== APZ42_015252 Transmembrane emp24 domain-containing protein eca in Daphnia magna ==

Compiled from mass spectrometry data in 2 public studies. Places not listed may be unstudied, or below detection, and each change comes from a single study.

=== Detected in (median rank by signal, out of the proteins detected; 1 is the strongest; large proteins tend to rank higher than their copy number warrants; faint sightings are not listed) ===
- whole body	rank 790 of 4400 (1 study)
- gut	rank 890 of 5000 (1 study)
- whole organism	rank 1200 of 2300 (1 study)